UGT74D1 – UDP-glycosyltransferase 74D1, Arabidopsis thaliana

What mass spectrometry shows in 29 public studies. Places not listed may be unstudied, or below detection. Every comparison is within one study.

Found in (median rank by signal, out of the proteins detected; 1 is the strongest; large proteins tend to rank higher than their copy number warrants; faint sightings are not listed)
* root: no. 1400 of 6600 (5 studies, 560 to 4100)
* shoot: no. 1700 of 5200 (4 studies, 640 to 4000)
* seedling: no. 1600 of 4500 (14 studies, middle half 1400 to 1900)
* leaf: no. 1400 of 2800 (3 studies, 810 to 1800)
* whole plant: no. 1900 of 4600 (5 studies, 1300 to 3300)
* seedling (Arabidopsis thaliana with Actinacidiphila bryophytorum): no. 1500 of 2400 (1 study)
* seedling (Arabidopsis thaliana with Actinacidiphila cocklensis): no. 1500 of 2400 (1 study)
* rosette: no. 2000 of 4000 (2 studies, 1400 to 2600)
* seed: no. 3100 of 7800 (1 study)

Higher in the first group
* whole seedlings of Arabidopsis thaliana Col-0 grown 3 days in the dark; 24 h white light vs 0 h (etiolated): 2.5× (n=3)
* whole seedlings of Arabidopsis thaliana Col-0 grown 3 days in the dark; 48 h white light vs 0 h (etiolated): 2.7× (n=3)
* whole seedlings of Arabidopsis thaliana Col-0 grown 3 days in the dark; 72 h white light vs 0 h (etiolated): 2.6× (n=3)
* whole seedlings of Arabidopsis thaliana Col-0 grown 3 days in the dark; 96 h white light vs 0 h (etiolated): 2.6× (n=3)
* 3-day-old Arabidopsis thaliana seedlings; bpg2-2 mutant vs wild type: 1.7× (n=3)
* shoots of 14-day-old Arabidopsis thaliana seedlings grown on MS Gelzan plates; proUBQ10::sfGFP-MfnG (OMY-producing) vs wild type: 1.5× (n=3)
* Arabidopsis thaliana plants; carbon starvation vs control with carbon, in atg5 knockout: 1.9× (n=4)
* Arabidopsis thaliana plants; carbon starvation vs control with carbon, in atg7 knockout: 1.7× (n=4)
* Arabidopsis thaliana plants; carbon starvation vs control with carbon, in atg8 nine-gene mutant: 1.9× (n=4)

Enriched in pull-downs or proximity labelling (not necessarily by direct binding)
* streptavidin pull-downs from Arabidopsis thaliana seedlings expressing RGA-TurboID vs streptavidin pull-downs from Arabidopsis thaliana seedlings expressing GFP-TurboID; RGA-TurboID pull-down vs GFP-TurboID control: 3.2× (n=3)